## Solute carrier family 5 member 3 (Slc5a3) in Rattus norvegicus

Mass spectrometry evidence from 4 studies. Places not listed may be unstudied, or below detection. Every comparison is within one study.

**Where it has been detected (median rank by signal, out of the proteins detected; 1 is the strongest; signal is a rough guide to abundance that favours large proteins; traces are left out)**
• spinal cord: no. 3800 of 6700 (2 studies, 3200 to 4500)
• trigeminal ganglion: no. 3300 of 4800 (1 study)

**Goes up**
• rat alveolar macrophage NR8383 cells; iE-DAP with CDX vs iE-DAP alone: 1.7x (n=4)
• spinal cord of adult Sprague-Dawley rats; cryoapplication spinal cord injury site vs intact (15 h): 1.9x (n=2)

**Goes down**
• rat alveolar macrophage NR8383 cells; iE-DAP (24 h) vs untreated: 1.9x (n=4)